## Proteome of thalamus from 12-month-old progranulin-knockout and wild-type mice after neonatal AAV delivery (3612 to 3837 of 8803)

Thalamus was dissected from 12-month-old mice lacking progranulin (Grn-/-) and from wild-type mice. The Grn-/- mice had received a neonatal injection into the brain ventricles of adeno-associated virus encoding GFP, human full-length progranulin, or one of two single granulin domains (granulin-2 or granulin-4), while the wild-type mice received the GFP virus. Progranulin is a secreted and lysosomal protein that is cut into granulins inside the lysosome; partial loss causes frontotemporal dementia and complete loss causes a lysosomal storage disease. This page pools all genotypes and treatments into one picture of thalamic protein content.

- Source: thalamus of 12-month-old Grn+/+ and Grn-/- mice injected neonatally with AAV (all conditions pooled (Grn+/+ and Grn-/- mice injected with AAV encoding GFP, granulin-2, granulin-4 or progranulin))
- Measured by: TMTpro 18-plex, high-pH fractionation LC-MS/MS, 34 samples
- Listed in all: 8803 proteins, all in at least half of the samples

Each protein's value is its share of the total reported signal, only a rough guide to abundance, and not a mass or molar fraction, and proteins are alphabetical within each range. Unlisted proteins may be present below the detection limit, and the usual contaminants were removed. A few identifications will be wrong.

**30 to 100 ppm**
- Aars2, Alanine--tRNA ligase, mitochondrial
- Aatk, Serine/threonine-protein kinase LMTK1
- Abca3, Phospholipid-transporting ATPase ABCA3
- Abhd17b, Alpha/beta hydrolase domain-containing protein 17B
- Ablim3, Actin-binding LIM protein 3
- Acsl5, Long-chain-fatty-acid--CoA ligase 5
- Adcy2, Adenylate cyclase type 2
- Adi1, Acireductone dioxygenase
- Adnp, Activity-dependent neuroprotector homeobox protein
- Ago1, Eif2c1 protein
- Akap5, A-kinase anchor protein 5
- Ankle2, Ankyrin repeat and LEM domain-containing protein 2
- Ankmy2, Ankyrin repeat and MYND domain-containing protein 2
- Ankrd34a, Ankyrin repeat domain 34A
- Apba2, Amyloid-beta A4 precursor protein-binding family A member 2
- Apod, Apolipoprotein D
- Arhgef6, Rho guanine nucleotide exchange factor 6
- Armcx3, Armadillo repeat-containing X-linked protein 3
- Armh3, Armadillo-like helical domain-containing protein 3
- Arxes2, Adipocyte-related X-chromosome expressed sequence 2
- B3gat3, Galactosylgalactosylxylosylprotein 3-beta-glucuronosyltransferase
- B3glct, Beta-1,3-glucosyltransferase
- Bag3, BCL2-associated athanogene 3
- Btf3, Transcription factor BTF3
- C1qtnf4, Complement C1q tumor necrosis factor-related protein 4
- Ca1, Carbonic anhydrase 1
- Ca4, Carbonic anhydrase 4
- Ccdc85a, Coiled-coil domain-containing protein 85A
- Cd34, Hematopoietic progenitor cell antigen CD34
- Cda, Cytidine deaminase
- Clec16a, Protein CLEC16A
- Cmip, 4933407C03Rik protein
- Cmtm5, CKLF-like MARVEL transmembrane domain-containing protein 5
- Cnr1, Cannabinoid receptor 1
- Col4a2, Collagen alpha-2(IV) chain
- Commd3, COMM domain-containing protein 3
- Commd5, COMM domain-containing protein 5
- Coq6, Ubiquinone biosynthesis monooxygenase COQ6, mitochondrial
- Coq8a, Atypical kinase COQ8A, mitochondrial
- Cpeb2, Cytoplasmic polyadenylation element-binding protein 2
- Crip1, Cysteine-rich protein 1
- Crtc1, CREB-regulated transcription coactivator 1
- Csad, Cysteine sulfinic acid decarboxylase
- Csk, Tyrosine-protein kinase CSK
- Csmd2, CUB and Sushi multiple domains 2
- Ctsa, Carboxypeptidase
- Cul9, Cullin-9
- cytb, Cytochrome b
- Dpm1, Dolichol-phosphate mannosyltransferase subunit 1
- DXS254E, Housekeeping protein DXS254E
- Dzip3, E3 ubiquitin-protein ligase DZIP3
- Edil3, EGF-like repeat and discoidin I-like domain-containing protein 3
- Eif2a, Eukaryotic translation initiation factor 2A
- Elavl3, ELAV-like protein 3
- Eml6, Echinoderm microtubule-associated protein-like 6
- Enpp1, Ectonucleotide pyrophosphatase/phosphodiesterase family member 1
- Eps8l2, Epidermal growth factor receptor kinase substrate 8-like protein 2
- F3, Tissue factor
- Fads2, Acyl-CoA 6-desaturase
- Faim2, Protein lifeguard 2
- Fam162a, Protein FAM162A
- Fam210b, DUF1279 domain-containing protein
- Fbll1, RNA 2'-O-methyltransferase FBLL1
- Fcho2, F-BAR domain only protein 2
- Fchsd2, F-BAR and double SH3 domains protein 2
- Fhip1b, FHF complex subunit HOOK-interacting protein 1B
- Fhit, Bis(5'-adenosyl)-triphosphatase
- Flnc, Filamin-C
- Gatb, Glutamyl-tRNA(Gln) amidotransferase subunit B, mitochondrial
- Ggt1, Glutathione hydrolase 1 proenzyme
- Glrx, Glutaredoxin-1
- Glyr1, Putative oxidoreductase GLYR1
- Gmppa, NTP_transferase domain-containing protein
- Gnai3, Guanine nucleotide-binding protein G(i) subunit alpha-3
- Gnal, Guanine nucleotide binding protein, alpha stimulating, olfactory type
- Gnb2, Guanine nucleotide-binding protein G(I)/G(S)/G(T) subunit beta-2
- Gng11, Guanine nucleotide-binding protein G(I)/G(S)/G(O) subunit gamma-11
- GOLGA7B, Golgin subfamily A member 7B
- Golm2, Protein GOLM2
- Golph3, Golgi phosphoprotein 3
- Gpc5, Glypican-5
- Gramd1b, Protein Aster-B
- Grik2, Glutamate receptor ionotropic, kainate 2
- Grsf1, G-rich sequence factor 1
- Gspt2, Eukaryotic peptide chain release factor GTP-binding subunit ERF3B
- H2-Ke6, H2-K region protein 6
- Hace1, E3 ubiquitin-protein ligase HACE1
- HC, MAb 110 heavy chain
- Hdac4, Histone deacetylase 4
- Hmgn2, Hmgn2 protein
- Homer3, Homer protein homolog 3
- Ifi47, Interferon gamma inducible protein 47
- Iglon5, IgLON family member 5
- Ilkap, Integrin-linked kinase-associated serine/threonine phosphatase 2C
- Ilvbl, 2-hydroxyacyl-CoA lyase 2
- Irgm1, Immunity-related GTPase family M protein 1
- Isca1, Iron-sulfur cluster assembly 1 homolog, mitochondrial
- Itfg1, T-cell immunomodulatory protein
- Itga3, Integrin alpha-3
- Itgam, Integrin alpha-M
- Itpk1, Inositol-tetrakisphosphate 1-kinase
- Itpkb, Kinase
- Jam2, Junctional adhesion molecule B
- Kdsr, 3-ketodihydrosphingosine reductase
- Lamtor2, Ragulator complex protein LAMTOR2
- Lmtk2, Serine/threonine-protein kinase LMTK2
- Lpcat4, Lysophospholipid acyltransferase LPCAT4
- Lrch1, Calponin-homology (CH) domain-containing protein
- Lrfn2, Leucine-rich repeat and fibronectin type-III domain-containing protein 2
- Lrrc8c, Volume-regulated anion channel subunit LRRC8C
- Lsm14a, Protein LSM14 homolog A
- Mad1l1, Mitotic spindle assembly checkpoint protein MAD1
- Manba, Beta-mannosidase
- Manf, Armet protein
- Map4k2, Mitogen-activated protein kinase kinase kinase kinase 2
- Mapk8, Mitogen-activated protein kinase 8
- Mapk8ip1, C-Jun-amino-terminal kinase-interacting protein 1
- Mb21d2, Protein MB21D2
- Mcf2l, Guanine nucleotide exchange factor DBS
- Mertk, Tyrosine-protein kinase Mer
- Micos13, MICOS complex subunit MIC13
- Mief1, Mitochondrial dynamics protein MID51
- Mrpl11, Large ribosomal subunit protein uL11m
- Mrpl12, Large ribosomal subunit protein bL12m
- Mrpl13, Mrpl13 protein
- Mrpl38, Large ribosomal subunit protein mL38
- Mrps30, Large ribosomal subunit protein mL65
- Mrps7, Small ribosomal subunit protein uS7m
- Msi1, RNA-binding protein Musashi homolog 1
- Msi2, RNA-binding protein Musashi homolog 2
- Msto1, Protein misato homolog 1
- Mtatp6, ATP synthase F(0) complex subunit a
- Mtif2, Translation initiation factor IF-2, mitochondrial
- Mtmr12, Myotubularin-related protein 12
- Myadm, Myeloid-associated differentiation marker
- Naa10, N-alpha-acetyltransferase 10
- Napepld, N-acyl-phosphatidylethanolamine-hydrolyzing phospholipase D
- ND2, NADH-ubiquinone oxidoreductase chain 2
- Necap2, Adaptin ear-binding coat-associated protein 2
- Nenf, Neudesin
- Nrbp1, Nuclear receptor-binding protein
- Nrp2, Neuropilin-2
- Nsdhl, NAD(P)-dependent steroid dehydrogenase-like protein
- Nudt12, Uncharacterized protein
- Nudt5, ADP-sugar pyrophosphatase
- Nup107, Nuclear pore complex protein Nup107
- Nup160, Nuclear pore complex protein Nup160
- Pde8a, High affinity cAMP-specific and IBMX-insensitive 3',5'-cyclic phosphodiesterase 8A
- Pex5, Peroxisomal targeting signal 1 receptor
- Pgam2, Phosphoglycerate mutase 2
- Pgbd5, PiggyBac transposable element-derived protein 5
- Phaf1, Phagosome assembly factor 1
- Phkg1, Phosphorylase b kinase gamma catalytic chain, skeletal muscle/heart isoform
- Pik3ca, Phosphatidylinositol 4,5-bisphosphate 3-kinase catalytic subunit alpha isoform
- Pld1, Phospholipase
- Pld2, Phospholipase D2
- Plg, Plasminogen
- Pllp, Plasmolipin
- Ppat, Amidophosphoribosyltransferase
- Ppp6r1, SAPS domain family, member 1
- Prkag1, 5'-AMP-activated protein kinase subunit gamma-1
- Psme3ip1, PSME3-interacting protein
- Psph, Phosphoserine phosphatase
- Ptpmt1, Phosphatidylglycerophosphatase and protein-tyrosine phosphatase 1
- Ptpre, Receptor-type tyrosine-protein phosphatase
- Ptprg, Receptor-type tyrosine-protein phosphatase gamma
- Q3UWH9, Peptidyl-prolyl cis-trans isomerase
- Qrsl1, Glutamyl-tRNA(Gln) amidotransferase subunit A, mitochondrial
- Rab22a, Ras-related protein Rab-22A
- Rab9a, Ras-related protein Rab-9A
- Ranbp9, Ran-binding protein 9
- Rbm12, RNA-binding protein 12
- Rbmx, RNA-binding motif protein, X chromosome
- Rcc1, Regulator of chromosome condensation
- Rexo2, Rexo2 protein
- Rgs17, Regulator of G-protein-signaling 17
- Rhot2, Mitochondrial Rho GTPase 2
- Rictor, Rapamycin-insensitive companion of mTOR
- Rlbp1, Retinaldehyde-binding protein 1
- Rmc1, Mic1 domain-containing protein
- Rnf40, E3 ubiquitin-protein ligase BRE1B
- Rtl8b, CAAX box 1 homolog A (Human)
- Rtn4ip1, Reticulon-4-interacting protein 1, mitochondrial
- Rundc3a, RUN domain-containing protein 3A
- Sat2, Thialysine N-epsilon-acetyltransferase
- Scn3b, Sodium channel subunit beta-3
- Sec23b, Protein transport protein SEC23
- Sec61a2, Protein transport protein Sec61 subunit alpha isoform 2
- Seh1l, Nucleoporin SEH1
- Sepsecs, O-phosphoseryl-tRNA(Sec) selenium transferase
- Serpina1c, Alpha-1-antitrypsin 1-3
- Sh2b1, SH2B adapter protein 1
- Shd, SH2 domain-containing adapter protein D
- Sirt3, NAD-dependent protein deacetylase sirtuin-3
- Slc39a6, Zinc transporter ZIP6
- Slc7a5, Uncharacterized protein
- Smad4, Mothers against decapentaplegic homolog
- Smap, Small acidic protein
- Snf8, Vacuolar-sorting protein SNF8
- Snx16, Sorting nexin-16
- Spata2, Spermatogenesis-associated protein 2
- Ssr1, Translocon-associated protein subunit alpha
- Stag2, Cohesin subunit SA-2
- Stk11, Serine/threonine-protein kinase STK11
- Stk4, Serine/threonine-protein kinase 4
- Sumo3, Small ubiquitin-related modifier 3
- Synm, Synemin
- Tbrg4, FAST kinase domain-containing protein 4
- Tgoln1, Trans-Golgi network integral membrane protein 1
- Th, Tyrosine 3-monooxygenase
- Tmcc3, Transmembrane and coiled-coil domain protein 3
- Tmed9, Transmembrane emp24 domain-containing protein 9
- Tpbg, Trophoblast glycoprotein
- Trrap, Transformation/transcription domain-associated protein
- Ttyh2, Protein tweety homolog 2
- Ufm1, Ubiquitin-fold modifier 1
- Uhrf1bp1, UHRF1 (ICBP90)-binding protein 1
- Vti1a, Vesicle transport through interaction with t-SNAREs homolog 1A
- Wbp11, Uncharacterized protein
- Wdr45, WD repeat domain phosphoinositide-interacting protein 4
- Wdr6, tRNA (34-2'-O)-methyltransferase regulator WDR6
- Wdr77, Methylosome protein WDR77
- Wrnip1, ATPase WRNIP1
- Xdh, Xanthine dehydrogenase/oxidase
- Znf207, BUB3-interacting and GLEBS motif-containing protein ZNF207
- Zpr1, Zinc finger protein ZPR1